DG 34:3

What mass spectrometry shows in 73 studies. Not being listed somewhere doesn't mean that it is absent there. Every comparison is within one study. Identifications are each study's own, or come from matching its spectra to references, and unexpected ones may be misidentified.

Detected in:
  blood plasma (Homo sapiens)  17 studies
  liver (Mus musculus)  8 studies
  blood plasma (Mus musculus)  7 studies
  blood serum (Homo sapiens)  5 studies
  feces (Homo sapiens)  4 studies
  head (Drosophila melanogaster)  3 studies
  sciatic nerve (Mus musculus)  3 studies
  feces (Mus musculus)  3 studies
  Huh-7 Lok cells (Homo sapiens)  2 studies
  liver (Homo sapiens)  2 studies
  kidney (Mus musculus)  2 studies
  skeletal muscle (Mus musculus)  2 studies
  cecal contents (Mus musculus)  2 studies
  lung airways (Mus musculus)  2 studies
  feces (microbial community with Homo sapiens)  2 studies
  eggs (Aedes albopictus)  1 study
  bulb (Allium sativum)  1 study
  fruit (Fragaria x ananassa)  1 study
  Huh7 cells (Homo sapiens)  1 study
  subcutaneous adipose tissue (Homo sapiens)  1 study
  GSC 8-11 cells (Homo sapiens)  1 study
  pancreatic cyst fluid (Homo sapiens)  1 study
  skeletal muscle (Homo sapiens)  1 study
  muscle (Homo sapiens)  1 study
  hepatocytes (Homo sapiens)  1 study
  thyroid (Homo sapiens)  1 study
  aortic valve (Homo sapiens)  1 study
  fruit (Malus domestica)  1 study
  retina (Mus musculus)  1 study
  dorsal root ganglion (Mus musculus)  1 study
  macrophages (Mus musculus)  1 study
  cecal contents (Mus musculus with Clostridioides difficile)  1 study
  epididymal adipose tissue (Mus musculus)  1 study
  cecum (Mus musculus)  1 study
  cecum (Mus musculus with Bacteroides thetaiotaomicron)  1 study
  ear skin (Mus musculus)  1 study
  heart (Mus musculus)  1 study
  blood serum (Mus musculus)  1 study
  inguinal adipose tissue (Mus musculus)  1 study
  perigonadal adipose tissue (Mus musculus)  1 study
  CD4+ T cells (Mus musculus)  1 study
  portal vein plasma (Mus musculus)  1 study
  leaf (Ocimum basilicum)  1 study
  blood plasma (Rattus norvegicus)  1 study
  supraspinatus muscle (Rattus norvegicus)  1 study
  distal colon (Rattus norvegicus)  1 study
  colon (Rattus norvegicus)  1 study
  intestinal neoplasm (Rattus norvegicus)  1 study
  liver (Rattus norvegicus)  1 study
  fruit (Solanum lycopersicum)  1 study

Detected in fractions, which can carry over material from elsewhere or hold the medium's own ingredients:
  corpus luteum, lipid droplets (Bos taurus)  1 study
  cultured cells, culture medium (Veillonella parvula)  1 study

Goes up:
  calcific vs mildly diseased section — tricuspid aortic valve tissue from female patients with fibro-calcific aortic valve disease — 2.7x (n=6)
  calcific vs mildly diseased section — tricuspid aortic valve tissue from male patients with fibro-calcific aortic valve disease — 2.7x (n=8)
  calcific vs mildly diseased section — bicuspid aortic valve tissue from female patients with fibro-calcific aortic valve disease — 5.8x (n=4)
  calcific vs mildly diseased section — bicuspid aortic valve tissue from male patients with fibro-calcific aortic valve disease — 4.3x (n=4)
  db/db diabetic vs db/m control — blood plasma of mice — 3.8x (n=5)
  GLA fat meal (4 h) vs control fat meal (4 h) — blood plasma of healthy adult volunteers — 3.4x (n=20)
  4 h after GLA fat meal vs baseline — blood plasma of healthy adult volunteers — 3.7x (n=22)
  night (ZT17) vs day (ZT5) in db/m mice — EDTA blood plasma of 10-month-old male db/m mice — 1.8x (n=3)
  trans vs cis unsaturated high-fat diet — blood plasma of Ldlr-/- mice fed a high-fat diet enriched in trans unsaturated fatty acids vs blood plasma of Ldlr-/- mice fed a high-fat diet enriched in cis unsaturated fatty acids — 4.1x (n=10)
  lactate plus nitrate vs lactate alone — Veillonella parvula cells grown anaerobically in SK medium — 2.5x (n=3)
  vegan diet vs omnivore diet — stool of healthy adult volunteers — 2.5x (n=8)
  trans-fatty-acid vs cis-fatty-acid high-fat diet — liver of Ldlr-/- mice — 2.3x (n=10)
  ozone vs filtered air, saline-sensitized — microdissected lung airways of adult male BALB/c mice — 2.1x (n=8)
  db/db diabetic vs db/m control — sciatic nerve of mice — 1.7x (n=10)

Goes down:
  high-fat diet vs control diet, at 16 weeks — blood plasma of male C57BL/6 mice — 3.8x (n=10)
  high-fat diet vs control diet, at 24 weeks — blood plasma of male C57BL/6 mice — 2x (n=8)
  myriocin vs no myriocin, both on trans-unsaturated high-fat diet — blood plasma of Ldlr-/- mice fed a high-fat diet enriched in trans unsaturated fatty acids — 3.2x (n=10)
  fasted vs fed in TgL mice after tamoxifen — serum of adult mice — 2.5x (n=4)
  exclusive enteral nutrition diet vs omnivore diet — stool of healthy adult volunteers — 1.9x (n=10)
  grain-based chow vs low-fiber purified diet, both with anti-PD-1 — feces of female C57BL/6J mice bearing subcutaneous tumors — 2x (n=6)
  aged (112 weeks) vs young (8 weeks) — liver of male C57BL/6J mice — 2x (n=5)
  myriocin vs no myriocin, both on trans-fatty-acid high-fat diet — liver of Ldlr-/- mice — 2.4x (n=10)